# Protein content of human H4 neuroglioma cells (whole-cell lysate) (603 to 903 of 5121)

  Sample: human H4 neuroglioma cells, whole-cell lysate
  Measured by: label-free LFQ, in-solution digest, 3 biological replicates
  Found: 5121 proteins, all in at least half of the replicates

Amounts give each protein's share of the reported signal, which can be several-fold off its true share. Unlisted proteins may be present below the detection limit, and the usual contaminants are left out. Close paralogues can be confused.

  ETF1 (Eukaryotic peptide chain release factor subunit 1) [P62495]	0.026%
  METAP2 (Methionine aminopeptidase 2) [P50579]	0.026%
  EIF3L (Eukaryotic translation initiation factor 3 subunit L) [Q9Y262]	0.026%
  CHD4 (Chromodomain-helicase-DNA-binding protein 4) [Q14839]	0.026%
  PAFAH1B2 (Platelet-activating factor acetylhydrolase IB subunit alpha2) [P68402]	0.026%
  PTRH2 (Peptidyl-tRNA hydrolase 2, mitochondrial) [Q9Y3E5]	0.026%
  PON2 (Serum paraoxonase/arylesterase 2) [Q15165]	0.026%
  DPP3 (Dipeptidyl peptidase 3) [Q9NY33]	0.026%
  TUBA1C (Tubulin alpha-1C chain) [Q9BQE3]	0.026%
  MAP1A (Microtubule-associated protein 1A) [P78559]	0.026%
  PSMC1 (26S proteasome regulatory subunit 4) [P62191]	0.026%
  RCC2 (Protein RCC2) [Q9P258]	0.026%
  GSTO1 (Glutathione S-transferase omega-1) [P78417]	0.026%
  LAMB1 (Laminin subunit beta-1) [P07942]	0.026%
  NDUFA13 (NADH dehydrogenase [ubiquinone] 1 alpha subcomplex subunit 13) [Q9P0J0]	0.026%
  TMEM33 (Transmembrane protein 33) [P57088]	0.026%
  RPL26 (Large ribosomal subunit protein uL24) [P61254]	0.026%
  ERAP1 (Endoplasmic reticulum aminopeptidase 1) [Q9NZ08]	0.026%
  EIF5B (Eukaryotic translation initiation factor 5B) [O60841]	0.026%
  LAMP2 (Lysosome-associated membrane glycoprotein 2) [P13473]	0.026%
  CSNK2A1/CSNK2A3 (Casein kinase II subunit alpha) [P68400]	0.026%
  ADSL (Adenylosuccinate lyase) [P30566]	0.026%
  CYC1 (Cytochrome c1, heme protein, mitochondrial) [P08574]	0.026%
  MCM2 (DNA replication licensing factor MCM2) [P49736]	0.026%
  OLA1 (Obg-like ATPase 1) [Q9NTK5]	0.025%
  PDLIM7 (PDZ and LIM domain protein 7) [Q9NR12]	0.025%
  DECR1 (2,4-dienoyl-CoA reductase [(3E)-enoyl-CoA-producing], mitochondrial) [Q16698]	0.025%
  TPT1 (Translationally-controlled tumor protein) [P13693]	0.025%
  CAPZB (F-actin-capping protein subunit beta) [P47756]	0.025%
  TICAM2/TMED7 (TIR domain-containing adapter molecule 2) [Q86XR7]	0.025%
  HNRNPUL1 (Heterogeneous nuclear ribonucleoprotein U-like protein 1) [Q9BUJ2]	0.025%
  SCARB2 (Lysosome membrane protein 2) [Q14108]	0.025%
  THRAP3 (Thyroid hormone receptor-associated protein 3) [Q9Y2W1]	0.025%
  ME1 (NADP-dependent malic enzyme) [P48163]	0.025%
  ALYREF (THO complex subunit 4) [Q86V81]	0.025%
  HSPBP1 (Hsp70-binding protein 1) [Q9NZL4]	0.025%
  U2AF1 (Splicing factor U2AF 35 kDa subunit) [Q01081]	0.025%
  TBCA (Tubulin-specific chaperone A) [O75347]	0.025%
  ATP5PD (ATP synthase peripheral stalk subunit d, mitochondrial) [O75947]	0.025%
  GPD2 (Glycerol-3-phosphate dehydrogenase, mitochondrial) [P43304]	0.025%
  MTHFD2 (Bifunctional methylenetetrahydrofolate dehydrogenase/cyclohydrolase, mitochondrial) [P13995]	0.025%
  PSMA3 (Proteasome subunit alpha type-3) [P25788]	0.025%
  SRSF7 (Serine/arginine-rich splicing factor 7) [Q16629]	0.025%
  USO1 (General vesicular transport factor p115) [O60763]	0.025%
  PSMA4 (Proteasome subunit alpha type-4) [P25789]	0.025%
  EIF4G2 (Eukaryotic translation initiation factor 4 gamma 2) [P78344]	0.025%
  NDUFA10 (NADH dehydrogenase [ubiquinone] 1 alpha subcomplex subunit 10, mitochondrial) [O95299]	0.025%
  NAP1L4 (Nucleosome assembly protein 1-like 4) [Q99733]	0.025%
  ILVBL (2-hydroxyacyl-CoA lyase 2) [A1L0T0]	0.025%
  PSMD1 (26S proteasome non-ATPase regulatory subunit 1) [Q99460]	0.025%
  AIFM1 (Apoptosis-inducing factor 1, mitochondrial) [O95831]	0.025%
  ACTR1A (Alpha-centractin) [P61163]	0.024%
  DYNC1I2 (Cytoplasmic dynein 1 intermediate chain 2) [Q13409]	0.024%
  RBM39 (RNA-binding protein 39) [Q14498]	0.024%
  KPNA4 (Importin subunit alpha-3) [O00629]	0.024%
  NOP56 (Nucleolar protein 56) [O00567]	0.024%
  BAZ1B (Tyrosine-protein kinase BAZ1B) [Q9UIG0]	0.024%
  RPS23 (Small ribosomal subunit protein uS12) [P62266]	0.024%
  SRSF6 (Serine/arginine-rich splicing factor 6) [Q13247]	0.024%
  LGALS3 (Galectin-3) [P17931]	0.024%
  ANP32A (Acidic leucine-rich nuclear phosphoprotein 32 family member A) [P39687]	0.024%
  GLG1 (Golgi apparatus protein 1) [Q92896]	0.024%
  RSL1D1 (Ribosomal L1 domain-containing protein 1) [O76021]	0.024%
  GALNT2 (Polypeptide N-acetylgalactosaminyltransferase 2) [Q10471]	0.024%
  ATP5F1C (ATP synthase F(1) complex subunit gamma, mitochondrial) [P36542]	0.024%
  NIBAN2 (Protein Niban 2) [Q96TA1]	0.024%
  ACADVL (Very long-chain specific acyl-CoA dehydrogenase, mitochondrial) [P49748]	0.024%
  NDUFV1 (NADH dehydrogenase [ubiquinone] flavoprotein 1, mitochondrial) [P49821]	0.024%
  TRAP1 (Heat shock protein 75 kDa, mitochondrial) [Q12931]	0.024%
  SEC24C (Protein transport protein Sec24C) [P53992]	0.024%
  MRPL13 (Large ribosomal subunit protein uL13m) [Q9BYD1]	0.024%
  ERP29 (Endoplasmic reticulum resident protein 29) [P30040]	0.024%
  SSB (Lupus La protein) [P05455]	0.024%
  RALY (RNA-binding protein Raly) [Q9UKM9]	0.024%
  YBX3 (Y-box-binding protein 3) [P16989]	0.024%
  EMC1 (ER membrane protein complex subunit 1) [Q8N766]	0.023%
  MOGS (Mannosyl-oligosaccharide glucosidase) [Q13724]	0.023%
  ARPC4 (Actin-related protein 2/3 complex subunit 4) [P59998]	0.023%
  ALDH1B1 (Aldehyde dehydrogenase X, mitochondrial) [P30837]	0.023%
  NSF (Vesicle-fusing ATPase) [P46459]	0.023%
  AHSA1 (Activator of 90 kDa heat shock protein ATPase homolog 1) [O95433]	0.023%
  PRPS1 (Ribose-phosphate pyrophosphokinase 1) [P60891]	0.023%
  NUCB2 (Nucleobindin-2) [P80303]	0.023%
  NANS (N-acetylneuraminate-9-phosphate synthase) [Q9NR45]	0.023%
  USP14 (Ubiquitin carboxyl-terminal hydrolase 14) [P54578]	0.023%
  PYCR2 (Pyrroline-5-carboxylate reductase 2) [Q96C36]	0.023%
  TOP2A (DNA topoisomerase 2-alpha) [P11388]	0.023%
  PSMD6 (26S proteasome non-ATPase regulatory subunit 6) [Q15008]	0.023%
  SSRP1 (FACT complex subunit SSRP1) [Q08945]	0.023%
  MCFD2 (Multiple coagulation factor deficiency protein 2) [Q8NI22]	0.023%, detected in 2 of 3
  RPL18A (Large ribosomal subunit protein eL20) [Q02543]	0.023%
  MTCH2 (Mitochondrial carrier homolog 2) [Q9Y6C9]	0.023%
  MRC2 (C-type mannose receptor 2) [Q9UBG0]	0.023%
  SEPTIN11 (Septin-11) [Q9NVA2]	0.023%
  LRPAP1 (Alpha-2-macroglobulin receptor-associated protein) [P30533]	0.023%
  ALDH3A2 (Aldehyde dehydrogenase family 3 member A2) [P51648]	0.023%
  VPS35 (Vacuolar protein sorting-associated protein 35) [Q96QK1]	0.023%
  QARS1 (Glutamine--tRNA ligase) [P47897]	0.023%
  TMED9 (Transmembrane emp24 domain-containing protein 9) [Q9BVK6]	0.023%
  RNPEP (Aminopeptidase B) [Q9H4A4]	0.023%
  IARS2 (Isoleucine--tRNA ligase, mitochondrial) [Q9NSE4]	0.022%
  ITGAV (Integrin alpha-V) [P06756]	0.022%
  HARS1 (Histidine--tRNA ligase, cytoplasmic) [P12081]	0.022%
  NDUFS2 (NADH dehydrogenase [ubiquinone] iron-sulfur protein 2, mitochondrial) [O75306]	0.022%
  MCM4 (DNA replication licensing factor MCM4) [P33991]	0.022%
  TARDBP (TAR DNA-binding protein 43) [Q13148]	0.022%
  CRTAP (Cartilage-associated protein) [O75718]	0.022%
  SRRM2 (Serine/arginine repetitive matrix protein 2) [Q9UQ35]	0.022%
  EBNA1BP2 (Probable rRNA-processing protein EBP2) [Q99848]	0.022%
  FUS (RNA-binding protein FUS) [P35637]	0.022%
  BASP1 (Brain acid soluble protein 1) [P80723]	0.022%
  MCTS1 (Malignant T-cell-amplified sequence 1) [Q9ULC4]	0.022%
  MANF (Mesencephalic astrocyte-derived neurotrophic factor) [P55145]	0.022%
  PSMD3 (26S proteasome non-ATPase regulatory subunit 3) [O43242]	0.022%
  LAMC1 (Laminin subunit gamma-1) [P11047]	0.022%
  TMED2 (Transmembrane emp24 domain-containing protein 2) [Q15363]	0.022%, detected in 2 of 3
  PCNA (Proliferating cell nuclear antigen) [P12004]	0.022%
  VAPA (Vesicle-associated membrane protein-associated protein A) [Q9P0L0]	0.022%
  CLTA (Clathrin light chain A) [P09496]	0.021%
  SFXN3 (Sideroflexin-3) [Q9BWM7]	0.021%
  UBE2N/UBE2NL (Ubiquitin-conjugating enzyme E2 N) [P61088]	0.021%
  GBE1 (1,4-alpha-glucan-branching enzyme) [Q04446]	0.021%
  TCEA1 (Transcription elongation factor A protein 1) [P23193]	0.021%
  RBM3 (RNA-binding protein 3) [P98179]	0.021%
  EIF3D (Eukaryotic translation initiation factor 3 subunit D) [O15371]	0.021%
  PRKAR1A (cAMP-dependent protein kinase type I-alpha regulatory subunit) [P10644]	0.021%
  IDH2 (Isocitrate dehydrogenase [NADP], mitochondrial) [P48735]	0.021%
  TPP1 (Tripeptidyl-peptidase 1) [O14773]	0.021%
  TGM2 (Protein-glutamine gamma-glutamyltransferase 2) [P21980]	0.021%
  SAE1 (SUMO-activating enzyme subunit 1) [Q9UBE0]	0.021%
  HDGF (Hepatoma-derived growth factor) [P51858]	0.021%
  CTH (Cystathionine gamma-lyase) [P32929]	0.021%
  SNRPB (Small nuclear ribonucleoprotein-associated proteins B and B') [P14678]	0.021%
  CAPN1 (Calpain-1 catalytic subunit) [P07384]	0.021%
  FKBP10 (Peptidyl-prolyl cis-trans isomerase FKBP10) [Q96AY3]	0.021%
  CBS (Cystathionine beta-synthase) [P35520]	0.021%
  EIF5 (Eukaryotic translation initiation factor 5) [P55010]	0.021%
  RTRAF (RNA transcription, translation and transport factor protein) [Q9Y224]	0.021%
  NUP155 (Nuclear pore complex protein Nup155) [O75694]	0.021%
  TIMM44 (Mitochondrial import inner membrane translocase subunit TIM44) [O43615]	0.021%
  PUF60 (Poly(U)-binding-splicing factor PUF60) [Q9UHX1]	0.021%
  UBE2L6 (Ubiquitin/ISG15-conjugating enzyme E2 L6) [O14933]	0.021%
  GNB2 (Guanine nucleotide-binding protein G(I)/G(S)/G(T) subunit beta-2) [P62879]	0.021%
  BOLA2 (BolA-like protein 2) [Q9H3K6]	0.021%
  GOLGB1 (Golgin subfamily B member 1) [Q14789]	0.021%
  BSG (Basigin) [P35613]	0.021%
  EIF2S2 (Eukaryotic translation initiation factor 2 subunit 2) [P20042]	0.021%
  SNRPE (Small nuclear ribonucleoprotein E) [P62304]	0.021%
  NACA (Nascent polypeptide-associated complex subunit alpha, muscle-specific form) [E9PAV3]	0.021%
  NUP205 (Nuclear pore complex protein Nup205) [Q92621]	0.021%
  PDLIM1 (PDZ and LIM domain protein 1) [O00151]	0.021%
  DDT/DDTL (D-dopachrome decarboxylase) [P30046]	0.021%
  HPRT1 (Hypoxanthine-guanine phosphoribosyltransferase) [P00492]	0.021%
  GLO1 (Lactoylglutathione lyase) [Q04760]	0.021%
  CAT (Catalase) [P04040]	0.02%
  RPL28 (Large ribosomal subunit protein eL28) [P46779]	0.02%
  RANBP2 (E3 SUMO-protein ligase RanBP2) [P49792]	0.02%
  SCFD1 (Sec1 family domain-containing protein 1) [Q8WVM8]	0.02%
  SAFB (Scaffold attachment factor B1) [Q15424]	0.02%
  PC (Pyruvate carboxylase, mitochondrial) [P11498]	0.02%
  TOP1 (DNA topoisomerase 1) [P11387]	0.02%
  ARHGDIA (Rho GDP-dissociation inhibitor 1) [P52565]	0.02%
  RCC1 (Regulator of chromosome condensation) [P18754]	0.02%
  SEC31A (Protein transport protein Sec31A) [O94979]	0.02%
  CDC42 (Cell division control protein 42 homolog) [P60953]	0.02%
  PLS3 (Plastin-3) [P13797]	0.02%
  RAB14 (Ras-related protein Rab-14) [P61106]	0.02%
  SSR4 (Translocon-associated protein subunit delta) [P51571]	0.02%
  DDX6 (Probable ATP-dependent RNA helicase DDX6) [P26196]	0.02%
  API5 (Apoptosis inhibitor 5) [Q9BZZ5]	0.02%
  TXNL1 (Thioredoxin-like protein 1) [O43396]	0.02%
  ATL3 (Atlastin-3) [Q6DD88]	0.02%
  FLII (Protein flightless-1 homolog) [Q13045]	0.02%
  EDIL3 (EGF-like repeat and discoidin I-like domain-containing protein 3) [O43854]	0.02%
  EIF3E (Eukaryotic translation initiation factor 3 subunit E) [P60228]	0.02%
  RPL32 (Large ribosomal subunit protein eL32) [P62910]	0.02%
  SRP68 (Signal recognition particle subunit SRP68) [Q9UHB9]	0.02%
  LRP1 (Prolow-density lipoprotein receptor-related protein 1) [Q07954]	0.02%
  RAB2A (Ras-related protein Rab-2A) [P61019]	0.02%
  MTPN (Myotrophin) [P58546]	0.02%
  DYNLL2 (Dynein light chain 2, cytoplasmic) [Q96FJ2]	0.02%
  PTK7 (Inactive tyrosine-protein kinase 7) [Q13308]	0.019%
  LAMTOR3 (Ragulator complex protein LAMTOR3) [Q9UHA4]	0.019%
  YWHAB (14-3-3 protein beta/alpha) [P31946]	0.019%
  METAP1 (Methionine aminopeptidase 1) [P53582]	0.019%
  EIF3M (Eukaryotic translation initiation factor 3 subunit M) [Q7L2H7]	0.019%
  GATD3 (Glutamine amidotransferase-like class 1 domain-containing protein 3, mitochondrial) [P0DPI2]	0.019%
  AP3D1 (AP-3 complex subunit delta-1) [O14617]	0.019%
  PPP2CA (Serine/threonine-protein phosphatase 2A catalytic subunit alpha isoform) [P67775]	0.019%
  COL12A1 (Collagen alpha-1(XII) chain) [Q99715]	0.019%
  PLOD2 (Procollagen-lysine,2-oxoglutarate 5-dioxygenase 2) [O00469]	0.019%
  GSPT1 (Eukaryotic peptide chain release factor GTP-binding subunit ERF3A) [P15170]	0.019%
  DNPEP (Aspartyl aminopeptidase) [Q9ULA0]	0.019%
  SRM (Spermidine synthase) [P19623]	0.019%
  FDXR (NADPH:adrenodoxin oxidoreductase, mitochondrial) [P22570]	0.019%
  SSBP1 (Single-stranded DNA-binding protein, mitochondrial) [Q04837]	0.019%
  NPM3 (Nucleoplasmin-3) [O75607]	0.019%
  ERH (Enhancer of rudimentary homolog) [P84090]	0.019%
  ZMPSTE24 (CAAX prenyl protease 1 homolog) [O75844]	0.019%
  CDC5L (Cell division cycle 5-like protein) [Q99459]	0.019%
  NCLN (BOS complex subunit NCLN) [Q969V3]	0.019%
  COTL1 (Coactosin-like protein) [Q14019]	0.019%
  FAU (Ubiquitin-like FUBI-ribosomal protein eS30 fusion protein) [P62861]	0.019%
  CAVIN1 (Caveolae-associated protein 1) [Q6NZI2]	0.018%
  BCLAF1 (Bcl-2-associated transcription factor 1) [Q9NYF8]	0.018%
  NDUFA9 (NADH dehydrogenase [ubiquinone] 1 alpha subcomplex subunit 9, mitochondrial) [Q16795]	0.018%
  SRPRA (Signal recognition particle receptor subunit alpha) [P08240]	0.018%
  RANGAP1 (Ran GTPase-activating protein 1) [P46060]	0.018%
  OTUB1 (Ubiquitin thioesterase OTUB1) [Q96FW1]	0.018%
  BAG6 (Large proline-rich protein BAG6) [P46379]	0.018%
  PAK2 (Serine/threonine-protein kinase PAK 2) [Q13177]	0.018%
  NDUFA8 (NADH dehydrogenase [ubiquinone] 1 alpha subcomplex subunit 8) [P51970]	0.018%
  CAPN2 (Calpain-2 catalytic subunit) [P17655]	0.018%
  DCTN2 (Dynactin subunit 2) [Q13561]	0.018%
  CTSB (Cathepsin B) [P07858]	0.018%
  FKBP3 (Peptidyl-prolyl cis-trans isomerase FKBP3) [Q00688]	0.018%
  SNRPD2 (Small nuclear ribonucleoprotein Sm D2) [P62316]	0.018%
  CPNE1 (Copine-1) [Q99829]	0.018%
  COPS3 (COP9 signalosome complex subunit 3) [Q9UNS2]	0.018%
  CORO1C (Coronin-1C) [Q9ULV4]	0.018%
  MYBBP1A (Myb-binding protein 1A) [Q9BQG0]	0.018%
  FDPS (Farnesyl pyrophosphate synthase) [P14324]	0.018%
  SEC24D (Protein transport protein Sec24D) [O94855]	0.018%
  PFKL (ATP-dependent 6-phosphofructokinase, liver type) [P17858]	0.018%
  BZW2 (eIF5-mimic protein 1) [Q9Y6E2]	0.018%
  G3BP2 (Ras GTPase-activating protein-binding protein 2) [Q9UN86]	0.018%
  BAG3 (BAG family molecular chaperone regulator 3) [O95817]	0.018%
  GLS (Glutaminase kidney isoform, mitochondrial) [O94925]	0.018%
  CORO1B (Coronin-1B) [Q9BR76]	0.018%
  MKI67 (Proliferation marker protein Ki-67) [P46013]	0.018%
  PDXK (Pyridoxal kinase) [O00764]	0.018%
  CAPZA2 (F-actin-capping protein subunit alpha-2) [P47755]	0.018%
  RPS27 (Small ribosomal subunit protein eS27) [P42677]	0.018%
  TM9SF3 (Transmembrane 9 superfamily member 3) [Q9HD45]	0.018%
  HADH (Hydroxyacyl-coenzyme A dehydrogenase, mitochondrial) [Q16836]	0.018%
  SRSF10 (Serine/arginine-rich splicing factor 10) [O75494]	0.018%
  USP7 (Ubiquitin carboxyl-terminal hydrolase 7) [Q93009]	0.018%
  NAT10 (RNA cytidine acetyltransferase) [Q9H0A0]	0.018%
  SPAG5 (Sperm-associated antigen 5) [Q96R06]	0.018%, detected in 2 of 3
  GSTK1 (Glutathione S-transferase kappa 1) [Q9Y2Q3]	0.018%
  C1QBP (Complement component 1 Q subcomponent-binding protein, mitochondrial) [Q07021]	0.018%
  PDHB (Pyruvate dehydrogenase E1 component subunit beta, mitochondrial) [P11177]	0.018%
  GAA (Lysosomal alpha-glucosidase) [P10253]	0.017%
  ISOC2 (Isochorismatase domain-containing protein 2) [Q96AB3]	0.017%
  COPE (Coatomer subunit epsilon) [O14579]	0.017%
  SCRIB (Protein scribble homolog) [Q14160]	0.017%
  NUDT21 (Cleavage and polyadenylation specificity factor subunit 5) [O43809]	0.017%
  SCRN1 (Secernin-1) [Q12765]	0.017%
  MAT2A (S-adenosylmethionine synthase isoform type-2) [P31153]	0.017%
  COX6B1 (Cytochrome c oxidase subunit 6B1) [P14854]	0.017%
  PSMD14 (26S proteasome non-ATPase regulatory subunit 14) [O00487]	0.017%
  PSMB6 (Proteasome subunit beta type-6) [P28072]	0.017%
  CPOX (Oxygen-dependent coproporphyrinogen-III oxidase, mitochondrial) [P36551]	0.017%
  CAMK2D (Calcium/calmodulin-dependent protein kinase type II subunit delta) [Q13557]	0.017%
  MCM3 (DNA replication licensing factor MCM3) [P25205]	0.017%
  PFAS (Phosphoribosylformylglycinamidine synthase) [O15067]	0.017%
  DNM1L (Dynamin-1-like protein) [O00429]	0.017%
  TSN (Translin) [Q15631]	0.017%
  P4HA2 (Prolyl 4-hydroxylase subunit alpha-2) [O15460]	0.017%
  SRI (Sorcin) [P30626]	0.017%
  GRPEL1 (GrpE protein homolog 1, mitochondrial) [Q9HAV7]	0.017%
  SRRT (Serrate RNA effector molecule homolog) [Q9BXP5]	0.017%
  NOP2 (28S rRNA (cytosine(4447)-C(5))-methyltransferase) [P46087]	0.017%
  MCM5 (DNA replication licensing factor MCM5) [P33992]	0.017%
  MGST1 (Microsomal glutathione S-transferase 1) [P10620]	0.017%
  CYFIP1 (Cytoplasmic FMR1-interacting protein 1) [Q7L576]	0.017%
  PSMD13 (26S proteasome non-ATPase regulatory subunit 13) [Q9UNM6]	0.017%
  PSMB2 (Proteasome subunit beta type-2) [P49721]	0.017%
  CPNE3 (Copine-3) [O75131]	0.017%
  FUBP3 (Far upstream element-binding protein 3) [Q96I24]	0.017%
  BTF3L4 (Transcription factor BTF3 homolog 4) [Q96K17]	0.017%
  UBE2D3/UBE2D2 (Ubiquitin-conjugating enzyme E2 D3) [P61077]	0.016%
  DHX30 (ATP-dependent RNA helicase DHX30) [Q7L2E3]	0.016%
  DBNL (Drebrin-like protein) [Q9UJU6]	0.016%
  PSMD12 (26S proteasome non-ATPase regulatory subunit 12) [O00232]	0.016%
  SNRNP70 (U1 small nuclear ribonucleoprotein 70 kDa) [P08621]	0.016%
  HNRNPH2 (Heterogeneous nuclear ribonucleoprotein H2) [P55795]	0.016%
  ABCF2 (ATP-binding cassette sub-family F member 2) [Q9UG63]	0.016%
  ACACA (Acetyl-CoA carboxylase 1) [Q13085]	0.016%
  NUP93 (Nuclear pore complex protein Nup93) [Q8N1F7]	0.016%
  CAD (Multifunctional protein CAD) [P27708]	0.016%
  ABCE1 (ATP-binding cassette sub-family E member 1) [P61221]	0.016%
  SEC23IP (SEC23-interacting protein) [Q9Y6Y8]	0.016%
  IDH3B (Isocitrate dehydrogenase [NAD] subunit beta, mitochondrial) [O43837]	0.016%
  FXR1 (RNA-binding protein FXR1) [P51114]	0.016%
  PPIE (Peptidyl-prolyl cis-trans isomerase E) [Q9UNP9]	0.016%
  TAGLN (Transgelin) [Q01995]	0.016%, detected in 2 of 3
  RBM4 (RNA-binding protein 4) [Q9BWF3]	0.016%
  PSMD5 (26S proteasome non-ATPase regulatory subunit 5) [Q16401]	0.016%
  STRAP (Serine-threonine kinase receptor-associated protein) [Q9Y3F4]	0.016%
  RAVER1 (Ribonucleoprotein PTB-binding 1) [Q8IY67]	0.016%
  IDE (Insulin-degrading enzyme) [P14735]	0.016%
  ATP5PB (ATP synthase peripheral stalk subunit b, mitochondrial) [P24539]	0.016%
  AGK (Acylglycerol kinase, mitochondrial) [Q53H12]	0.016%
  XRN2 (5'-3' exoribonuclease 2) [Q9H0D6]	0.016%
  ALCAM (CD166 antigen) [Q13740]	0.016%
  OGT (UDP-N-acetylglucosamine--peptide N-acetylglucosaminyltransferase 110 kDa subunit) [O15294]	0.016%
  ABCF1 (ATP-binding cassette sub-family F member 1) [Q8NE71]	0.016%
  SUN1 (SUN domain-containing protein 1) [O94901]	0.016%
  DNAAF5 (Dynein axonemal assembly factor 5) [Q86Y56]	0.016%
  RAD23B (UV excision repair protein RAD23 homolog B) [P54727]	0.016%